== Golgin B1 (Golgb1), Mus musculus [E9PVZ8] ==

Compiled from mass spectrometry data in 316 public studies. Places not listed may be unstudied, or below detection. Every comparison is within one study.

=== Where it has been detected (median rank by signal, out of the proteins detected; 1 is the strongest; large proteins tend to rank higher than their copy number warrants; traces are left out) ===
- KP-1 cells — #77 of 3600 (1 study)
- Th17 cells — #100 of 6000 (1 study)
- ML-1 cells — #160 of 7000 (1 study)
- cortical astrocytes — #170 of 6500 (1 study)
- lung fibroblasts — #190 of 7100 (1 study)
- lacrimal gland — #96 of 1500 (1 study)
- B16 cells — #200 of 5600 (1 study)
- NSC-34 cells — #240 of 6300 (1 study)
- forebrain — #290 of 7600 (1 study)
- skin fibroblasts — #370 of 5400 (1 study)
- N9 microglia — #430 of 6300 (1 study)
- astrocytes — #460 of 6200 (1 study)
- MH22a cells — #500 of 6300 (1 study)
- alveolar type 2 cells — #400 of 3700 (1 study)
- MIN6 cells — #510 of 5600 (2 studies, 490 to 530)
- proximal colon — #590 of 5900 (1 study)
- liver sinusoidal endothelial cells — #630 of 6500 (1 study)
- KPK cells — #510 of 3700 (1 study)
- fibroblasts — #690 of 6400 (2 studies, 73 to 1300)
- distal colon — #670 of 6000 (1 study)
- glomeruli — #1000 of 9700 (1 study)
- podocytes — #770 of 5500 (2 studies, 480 to 1100)
- TtT/GF cells — #470 of 2000 (1 study)
- bone marrow-derived macrophages — #860 of 6100 (5 studies, 200 to 4300)
- LLC cells — #840 of 5500 (1 study)
- thalamus — #1100 of 8800 (1 study)
- pulmonary artery smooth muscle cells — #560 of 2200 (1 study)
- hepatocytes — #1000 of 7100 (2 studies, 250 to 1800)
- testis — #930 of 5900 (5 studies, 59 to 3000)
- pancreatic islets — #920 of 5700 (4 studies, 150 to 1700)
- ileum — #960 of 6100 (1 study)
- Th2 cells — #1000 of 7200 (2 studies, 650 to 1400)
- embryonic fibroblasts — #1000 of 6400 (12 studies, middle half 530 to 1600)
- large intestine — #1100 of 7300 (1 study)
- intestinal crypts — #800 of 4100 (1 study)
- spermatogonia — #860 of 4600 (1 study)
- left atrium — #970 of 5500 (1 study)
- right atrium — #1000 of 5500 (1 study)
- embryonic cerebral cortex — #1100 of 6200 (2 studies, 240 to 1900)
- pancreas — #1000 of 5300 (2 studies, 52 to 2000)
- posterior presomitic mesoderm — #1200 of 7400 (1 study)
- lymph node T cells — #1200 of 7000 (1 study)
- spinal cord neural stem cells — #1000 of 5400 (1 study)
- bEnd.3 cells — #1100 of 5600 (1 study)
- blood progenitor cells — #1400 of 8300 (1 study)
- anterior presomitic mesoderm — #1400 of 7500 (1 study)
- primary neurons — #1600 of 9200 (1 study)
- AML cells — #1300 of 5600 (1 study)
- cortical cultures — #1100 of 4200 (1 study)
- head — #1300 of 5800 (1 study)
- somites — #1500 of 7500 (1 study)
- intestinal epithelial cells — #1500 of 7300 (1 study)
- small intestine — #1300 of 5200 (1 study)
- liver endothelial cells — #1100 of 4100 (1 study)
- liver — #1300 of 5600 (34 studies, middle half 550 to 2700)
- kidney medullary cells — #1200 of 4200 (1 study)
- colonic mucus — #700 of 1500 (1 study)
- preosteoclasts — #1400 of 5600 (1 study)
- sperm — #1200 of 4200 (3 studies, 520 to 2100)
- spinal cord stem cell cultures — #1300 of 4900 (1 study)
- kidney — #1400 of 5900 (11 studies, middle half 670 to 3000)
- glomerular endothelial cells — #1200 of 4000 (1 study)
- stomach — #1700 of 7700 (3 studies, 1500 to 3500)
- spleen — #1600 of 7000 (6 studies, 140 to 4500)
- embryo — #1500 of 5700 (1 study)
- heart — #1300 of 4500 (16 studies, middle half 1100 to 2500)
- small intestine epithelium — #1400 of 4900 (1 study)
- tendon — #1000 of 2300 (1 study)
- T cells — #1600 of 6100 (1 study)
- right ventricle — #1500 of 5100 (1 study)
- skeletal muscle fibers — #900 of 1800 (1 study)
- Ba/F3 cells — #1600 of 5300 (2 studies, 1500 to 1600)
- neocortex — #1600 of 5100 (1 study)
- cecal submucosal edema — #1000 of 2100 (1 study)
- mesangial cells — #1300 of 3500 (1 study)
- cortex — #1100 of 2500 (1 study)
- morula — #1300 of 3300 (1 study)
- activated B cells — #2000 of 7800 (2 studies, 1600 to 2400)
- gonadal adipose tissue — #1800 of 6400 (1 study)
- brain endothelial cells — #1500 of 4300 (5 studies, 430 to 2800)
- embryonic stem cells — #1700 of 5000 (12 studies, middle half 1400 to 1900)
- cortical cultures (Mus musculus with Human alphaherpesvirus 1) — #1500 of 4100 (1 study)
- subcutaneous white adipose tissue — #1900 of 6100 (1 study)
- colon — #1400 of 3300 (6 studies, 1100 to 2300)
- brain — #1900 of 5800 (18 studies, middle half 890 to 2900)
- peritoneal exudate cells — #1700 of 4700 (1 study)
- intestine — #1900 of 6000 (4 studies, 1200 to 2100)
- C2C12 cells — #1900 of 6100 (2 studies)
- mIMCD-3 cells — #1700 of 4700 (1 study)
- gonadal white adipocytes — #2200 of 7600 (1 study)
- B cells — #2000 of 6000 (3 studies, 250 to 2800)
- NCU10K cells — #1500 of 3600 (1 study)
- cytotoxic T cells — #2100 of 6600 (3 studies, 1400 to 3100)
- peritoneal mast cells — #1800 of 4700 (1 study)
- full-grown oocytes — #1700 of 4200 (1 study)
- peritoneal macrophages — #2200 of 6800 (1 study)
- mast cells — #2100 of 6600 (1 study)
- cortical neurons — #2200 of 6900 (3 studies, 180 to 3100)
- Hoxb8-derived macrophages — #1900 of 5100 (2 studies, 1000 to 2800)
- prefrontal cortex — #2000 of 5600 (4 studies, 1600 to 2500)
- quadriceps muscle — #1200 of 2100 (1 study)
- Purkinje cells — #1400 of 2600 (1 study)
- spleen B cells — #2100 of 5900 (2 studies, 1600 to 2600)
- abscess interface (Mus musculus with Staphylococcus aureus) — #1300 of 2200 (1 study)
- microglia — #2100 of 5800 (4 studies, 790 to 2400)
- LM3 cells — #2100 of 5800 (1 study)
- bone marrow — #2200 of 6200 (3 studies, 1400 to 3600)
- marginal zone B cells — #1900 of 4900 (1 study)
- immortalized macrophages — #1200 of 1900 (1 study)
- splenic marginal zone B cells — #2000 of 4900 (1 study)
- osteoclasts — #1600 of 3400 (1 study)
- AML12 cells — #1700 of 3700 (1 study)
- immortalized bone marrow-derived macrophages — #1600 of 3200 (2 studies, 1200 to 2000)
- blood basophils — #1700 of 3700 (1 study)
- iKras PDAC cells — #2000 of 5100 (1 study)
- hepatoma cells — #2700 of 8600 (1 study)
- hypothalamus — #2300 of 6300 (3 studies, 1600 to 4600)
- hippocampus — #2400 of 6500 (9 studies, middle half 1400 to 3500)
- lung neutrophils — #1900 of 4000 (2 studies, 1400 to 2300)
- forepaw — #1800 of 3500 (1 study)
- pancreatic epithelial cells — #2200 of 5400 (1 study)
- pancreatic cancer cells — #2600 of 7100 (1 study)
- bone marrow inflammatory monocytes — #2500 of 6700 (1 study)
- lung — #2400 of 6000 (12 studies, middle half 1500 to 2900)
- kidney glomerulus — #2900 of 8800 (1 study)
- induced regulatory T cells — #1900 of 3800 (1 study)
- 3T3-L1 adipocytes — #1700 of 3000 (1 study)
- cancer-associated fibroblasts — #2400 of 5500 (1 study)
- thoracic aorta — #2800 of 7900 (1 study)
- primary myoblasts — #2300 of 5000 (2 studies, 990 to 3700)
- cultured hippocampal neurons — #2200 of 4400 (1 study)
- back skin — #2000 of 3600 (1 study)
- bone marrow neutrophils — #2000 of 3800 (2 studies, 1700 to 2300)
- calvaria — #2300 of 4600 (1 study)
- hippocampal neurons — #3000 of 8000 (1 study)
- gastruloids — #2400 of 5000 (1 study)
- cerebral cortex — #2600 of 5600 (4 studies, 930 to 2800)
- CGR8 cells — #2600 of 6000 (1 study)
- glomerulus — #2500 of 5300 (2 studies, 1200 to 3700)
- kidney tubules — #2700 of 6100 (2 studies, 2600 to 2900)
- femur — #2800 of 6200 (1 study)
- CD8+ T cells — #3000 of 6900 (6 studies, 100 to 4700)
- aorta — #2400 of 4600 (2 studies, 2400 to 2500)
- reprogrammed hepatocytes — #2200 of 3800 (1 study)
- retina — #2400 of 4500 (3 studies, 790 to 2800)
- mini-oocytes — #2800 of 6000 (1 study)
- mixed forebrain culture — #2100 of 3300 (1 study)
- CD4+ T cells — #3100 of 7100 (5 studies, 960 to 4700)
- BV-2 cells — #3300 of 7100 (2 studies, 3200 to 3300)
- pelvis — #3100 of 6100 (1 study)
- Pfa1 cells — #2500 of 4100 (1 study)
- forearm bone — #3200 of 6400 (1 study)
- nucleus pulposus — #2700 of 4300 (1 study)
- cultured microglia — #3500 of 7000 (1 study)
- skeletal muscle — #2800 of 4600 (3 studies, 2000 to 2900)
- adipose tissue — #3400 of 6500 (1 study)
- thymus — #3800 of 8000 (1 study)
- naive CD8+ T cells — #2900 of 4700 (2 studies, 2800 to 3100)
- Hoxb8 progenitor cells — #3000 of 4800 (1 study)
- IMG microglial cells — #3800 of 7700 (2 studies, 3200 to 4500)
- pluripotent stem cells — #3600 of 7000 (1 study)
- circle of Willis — #2800 of 4000 (1 study)
- splenic red pulp macrophages — #3700 of 6400 (1 study)
- preCFU-E bone marrow progenitors — #3100 of 4400 (1 study)
- dentate gyrus — #3300 of 4700 (1 study)
- striatum — #3900 of 6500 (3 studies, 3200 to 4700)
- cerebellum — #4200 of 6700 (2 studies, 3900 to 4600)
- hematopoietic progenitor cells — #4400 of 6600 (1 study)

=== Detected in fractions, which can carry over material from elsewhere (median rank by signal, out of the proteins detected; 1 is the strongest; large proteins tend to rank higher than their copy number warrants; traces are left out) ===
- COPI vesicles — #19 of 560 (1 study)
- primary myoblasts, cytoplasm — #76 of 3800 (1 study)
- prostate dorsolateral lobe, extracellular matrix — #130 of 1200 (1 study)
- pancreas, soluble fraction — #260 of 4000 (1 study)
- intestine, integral membranes — #250 of 1900 (1 study)
- spleen, integral membranes — #290 of 2200 (1 study)
- primary hepatocytes, insoluble fraction — #320 of 2200 (1 study)
- early differentiated embryonic stem cells, chromatin — #500 of 4200 (1 study)
- epiblast stem cells, chromatin — #570 of 4000 (1 study)
- kidney, nuclear extract — #790 of 7200 (1 study)
- liver, nuclear extract — #810 of 6500 (1 study)
- liver, post-nuclear supernatant — #620 of 3800 (1 study)
- brown adipose tissue, mitochondria — #740 of 4300 (1 study)
- neocortex, polysomes — #540 of 2000 (1 study)
- embryonic stem cells, chromatin — #730 of 3500 (1 study)
- intestinal organoids, mitochondria — #720 of 2700 (1 study)
- heart left ventricle, soluble fraction — #930 of 3800 (1 study)
- lung, nuclear extract — #1300 of 7400 (1 study)
- embryonic stem cells, nucleus — #880 of 3100 (1 study)
- pluripotent stem cells, chromatin — #1200 of 5600 (1 study)
- small intestinal epithelial cells, membranes — #1400 of 6400 (1 study)
- cerebral cortex, synaptoneurosomes — #1800 of 8600 (1 study)
- mesothelial cells, membranes — #1500 of 6000 (1 study)
- stem cells, chromatin — #1400 of 4600 (1 study)
- C2C12 cells, cytoplasm — #1700 of 6900 (1 study)
- hippocampus, synaptosomes — #1600 of 5600 (2 studies, 800 to 2400)
- cerebral cortex, synaptosomes — #2200 of 8100 (1 study)

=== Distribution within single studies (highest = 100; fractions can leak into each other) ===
- microglia 100, BV-2 cells 51, cultured microglia 43
- large intestine 100, liver 72, kidney 71, small intestine 66, down to brain 30

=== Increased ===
- trametinib plus nintedanib (3 days) vs untreated [secreted proteins in concentrated culture supernatant of mouse 9091 pancreatic cancer cells]: 21× (n=3)
- trametinib plus nintedanib (7 days) vs untreated [secreted proteins in concentrated culture supernatant of mouse 9091 pancreatic cancer cells]: 24× (n=3)
- activated vs naive [primary B cells from mouse lymph nodes]: 3.2× (n=3)
- LPS and IL-4 (24 h) vs naive [CD19+ B cells sorted from lymph nodes of adult C57BL/6 mice]: 1.9× (n=3)
- anti-CD40 (40 h) vs naive [B cells purified from lymph nodes of adult C57BL/6 mice]: 1.8× (n=3)
- anti-CD40 + IL-4 (40 h) vs naive [B cells purified from lymph nodes of adult C57BL/6 mice]: 2.9× (n=3)
- anti-IgM (40 h) vs naive [B cells purified from lymph nodes of adult C57BL/6 mice]: 2.1× (n=3)
- anti-IgM + anti-CD40 (40 h) vs naive [B cells purified from lymph nodes of adult C57BL/6 mice]: 2.1× (n=3); this study has 2 more such comparisons
- Beng50 vs untreated, wild-type cells [cultured mouse cells with wild-type ZNG1]: 4.5× (n=4)
- ZNG1 mutant vs wild type, both with Beng50 [cultured mouse cells with mutant ZNG1 vs cultured mouse cells with wild-type ZNG1]: 2.1× (n=4)
- medium from Atg7 knockout adipocytes vs medium from wild type adipocytes, both on high-fat diet [medium conditioned for 24 h by gonadal white adipose tissue adipocytes from high-fat-diet-fed mice]: 1.6× (n=4)
- Polrmt knockout vs control [Percoll-purified mitochondria from hearts of mice]: 1.6× (n=9)
- wild-type Citrobacter rodentium infection vs uninfected [intestinal epithelial cells isolated from the colon of mice]: 1.4× (n=2)
- Pkd1nl/nl vs wild type [extracted fraction of kidneys from mice]: 3.3× (n=4)
- IMT vs vehicle, both on a high-fat diet [ultrapure mitochondria isolated from liver of adult male C57BL/6N mice on a high-fat diet]: 1.7× (n=3)
- hepatocyte Tsc1 knockout with RagA GTP vs wild type [livers of adult female mice after 24 h fasting]: 1.4× (n=4)
- bleomycin vs saline, in Vcan heterozygous mice [lung tissue of mice]: 2.6× (n=3)
- postnatal day 15 vs day 10 [oocytes isolated from mouse ovaries]: 1.6× (n=6)
- smooth muscle-specific LRP1 knockout vs wild type [superior mesenteric artery of 14-week-old mice]: quantified only in LRP1 knockout (n=4)

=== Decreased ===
- Myc knockout vs control [splenic follicular B cells from mice, sorted and activated in culture with anti-IgM and IL-4 for 24 h]: 1.6× (n=3)
- day 3 vs day 0 of reprogramming, wild-type [mouse embryonic fibroblasts and early iPSC colonies during reprogramming with Yamanaka factors]: 1.6× (n=3)
- day 3 vs day 0 of reprogramming, CYLD-deficient [mouse embryonic fibroblasts and early iPSC colonies during reprogramming with Yamanaka factors]: 1.8× (n=3)
- 72 h of epiblast-like cell induction vs untreated [mouse embryonic stem cells (E14TG2a) differentiated towards epiblast-like cells]: 1.6× (n=4)
- heterozygous Chchd10 mutant knock-in vs wild type [heart tissue of mice]: 1.3× (n=4)
- unilateral ureteral obstruction vs sham operation [kidney of adult mice]: 6.4× (n=5)
- 4F mini-oocytes (day 21) vs in vivo fully grown oocytes [oocyte-like cells (mini-oocytes) induced in culture from mouse embryonic stem cells vs fully grown oocytes collected from ovaries of mice]: 2.4× (n=3)
- 8F mini-oocytes (day 21) vs in vivo fully grown oocytes [oocyte-like cells (mini-oocytes) induced in culture from mouse embryonic stem cells vs fully grown oocytes collected from ovaries of mice]: 1.8× (n=3)

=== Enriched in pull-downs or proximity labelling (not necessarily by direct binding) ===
- HRP-coated E. coli phagosome labeling vs unlabeled E. coli control [phagosome lumen proximity-labeling pull-downs from immortalized mouse bone marrow-derived macrophages]: quantified only in HRP E. coli (n=3)
- gamma1-COP-ultraID pull-down vs Ago2-ultraID pull-down, mock-treated [streptavidin pull-downs from mouse P19 cells expressing gamma1-COP-ultraID vs streptavidin pull-downs from mouse P19 cells expressing ultraID-Ago2]: quantified only in gamma1-COP mock (n=3)
- gamma2-COP-ultraID pull-down vs Ago2-ultraID pull-down, mock-treated [streptavidin pull-downs from mouse P19 cells expressing gamma2-COP-ultraID vs streptavidin pull-downs from mouse P19 cells expressing ultraID-Ago2]: quantified only in gamma2-COP mock (n=3)

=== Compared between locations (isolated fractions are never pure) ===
- isolated brain endothelial cells vs full brain tissue [Mus musculus]: 3.2× higher (n=4)
- kidney vs brain [Mus musculus]: 1.4× higher (n=2)
- kidney vs brain [Mus musculus]: 1.5× higher (n=2)
- left atrium vs left ventricle [heart tissue of mice]: 1.9× higher (n=3)
- liver vs brain [Mus musculus]: 1.6× higher (n=2)
- lung vs liver, ZT7 [Mus musculus nuclear extract]: 1.7× lower (n=3)
- right atrium vs right ventricle [heart tissue of mice]: 1.9× higher (n=3)

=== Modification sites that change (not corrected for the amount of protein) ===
- S1101 phosphorylation (E9QAH1): 450 mOsm/l medium vs 350 mOsm/l control, both at 37 °C [quiescent primary lung fibroblasts from mice, grown to confluence in culture]: 1.4× lower (n=2)
- S1557 phosphorylation (E9PVZ8): human ULK1 re-expression vs vector control, both starved in HBSS [ULK1/ULK2 double knockout mouse embryonic fibroblasts]: 7× higher (n=5)
- S164 phosphorylation (E9PVZ8): human ULK1 re-expression vs vector control, both starved in HBSS [ULK1/ULK2 double knockout mouse embryonic fibroblasts]: 8.2× higher (n=5)
- S1751 phosphorylation (E9QAH1): JAK2 V617F vs wild-type JAK2, both untreated [mouse Ba/F3 pro-B cells expressing JAK2]: 2× lower (n=4)
- S1751 phosphorylation (E9QAH1): EPO vs untreated, wild-type JAK2 [mouse Ba/F3 pro-B cells expressing JAK2]: 1.6× lower (n=4)
- S1792 phosphorylation (E9PVZ8): chronic insulin vs untreated, both insulin-stimulated [mouse 3T3-L1 adipocytes differentiated in culture]: 2.2× higher (n=4)
- S1792 phosphorylation (E9PVZ8): dexamethasone vs untreated, both insulin-stimulated [mouse 3T3-L1 adipocytes differentiated in culture]: 1.7× higher (n=4)
- S1792 phosphorylation (E9PVZ8): dexamethasone vs untreated, both unstimulated [mouse 3T3-L1 adipocytes differentiated in culture]: 1.7× higher (n=4)
- S1792 phosphorylation (E9PVZ8): human ULK1 re-expression vs vector control, both starved in HBSS [ULK1/ULK2 double knockout mouse embryonic fibroblasts]: 2.2× lower (n=5)
- S1794 phosphorylation (E9PVZ8): dexamethasone vs untreated, both insulin-stimulated [mouse 3T3-L1 adipocytes differentiated in culture]: 1.7× higher (n=4)
- S1794 phosphorylation (E9PVZ8): dexamethasone vs untreated, both unstimulated [mouse 3T3-L1 adipocytes differentiated in culture]: 1.8× higher (n=4)
- S1794 phosphorylation (E9PVZ8): human ULK1 re-expression vs vector control, both starved in HBSS [ULK1/ULK2 double knockout mouse embryonic fibroblasts]: 5.9× higher (n=5)
- S181 phosphorylation (E9PVZ8): human ULK1 re-expression vs vector control, both starved in HBSS [ULK1/ULK2 double knockout mouse embryonic fibroblasts]: 3.9× higher (n=5)
- S2655 phosphorylation (E9PVZ8): dexamethasone vs untreated, both insulin-stimulated [mouse 3T3-L1 adipocytes differentiated in culture]: 2.4× higher (n=4)
- S2655 phosphorylation (E9PVZ8): dexamethasone vs untreated, both unstimulated [mouse 3T3-L1 adipocytes differentiated in culture]: 2.3× higher (n=4)
- S2655 phosphorylation (E9PVZ8): human ULK1 re-expression vs vector control, both starved in HBSS [ULK1/ULK2 double knockout mouse embryonic fibroblasts]: 2.3× lower (n=5)
- S2989 phosphorylation (E9PVZ8): chronic insulin vs untreated, both insulin-stimulated [mouse 3T3-L1 adipocytes differentiated in culture]: 2.3× higher (n=4)
- S2989 phosphorylation (E9PVZ8): dexamethasone vs untreated, both insulin-stimulated [mouse 3T3-L1 adipocytes differentiated in culture]: 1.8× higher (n=4)
- S2989 phosphorylation (E9PVZ8): dexamethasone vs untreated, both unstimulated [mouse 3T3-L1 adipocytes differentiated in culture]: 2× higher (n=4)
- S3163 and/or S3167 phosphorylation (E9PVZ8): HBSS starvation (1 h) vs fed DMEM, in ULK1-re-expressing cells [ULK1/ULK2 double knockout mouse embryonic fibroblasts]: 7.7× higher (n=5)
- S499 phosphorylation (E9PVZ8): human ULK1 re-expression vs vector control, both starved in HBSS [ULK1/ULK2 double knockout mouse embryonic fibroblasts]: 16× higher (n=5)
- S507 phosphorylation (E9QAH1): BCNU and auranofin (2 h) vs untreated, both without insulin [3T3-L1 adipocytes differentiated in culture from fibroblasts]: 2.1× higher (n=4)
- S507 phosphorylation (E9QAH1): BCNU and auranofin (2 h) vs untreated, both stimulated with insulin [3T3-L1 adipocytes differentiated in culture from fibroblasts]: 2× higher (n=4)
- S507 phosphorylation (E9QAH1): etoposide (0.5 µM, 4 h) vs untreated [mouse embryonic stem cells grown in SILAC medium]: 1.7× higher (n=2)
- S548 phosphorylation (E9PVZ8): dexamethasone vs untreated, both unstimulated [mouse 3T3-L1 adipocytes differentiated in culture]: 1.7× higher (n=4)
- S623 phosphorylation (E9QAH1): insulin stimulation vs no insulin, both untreated [3T3-L1 adipocytes differentiated in culture from fibroblasts]: 2.5× higher (n=4)
- S650 phosphorylation (E9PVZ8): dexamethasone vs untreated, both insulin-stimulated [mouse 3T3-L1 adipocytes differentiated in culture]: 2.2× higher (n=4)
- S650 phosphorylation (E9PVZ8): antimycin A vs untreated, both insulin-stimulated [mouse 3T3-L1 adipocytes differentiated in culture]: 3.5× higher (n=4)
- S650 phosphorylation (E9PVZ8): dexamethasone vs untreated, both unstimulated [mouse 3T3-L1 adipocytes differentiated in culture]: 3× higher (n=4)
- S650 phosphorylation (E9PVZ8): antimycin A vs untreated, both unstimulated [mouse 3T3-L1 adipocytes differentiated in culture]: 3.3× higher (n=4)
- S664 phosphorylation (E9PVZ8): insulin (100 nM, 10 min) vs no insulin, in control cells [mouse 3T3-L1 adipocytes differentiated in culture]: 1.9× higher (n=6)
- S664 phosphorylation (E9PVZ8): insulin (100 nM, 10 min) vs no insulin, in antimycin A-treated cells [mouse 3T3-L1 adipocytes differentiated in culture]: 1.7× higher (n=4)
- T1723 phosphorylation (E9QAH1): pilocarpine-induced status epilepticus vs mock treatment, both 4 h after, diazepam given to both [hippocampus of adult male C57BL/6N mice]: 1.5× higher (n=4)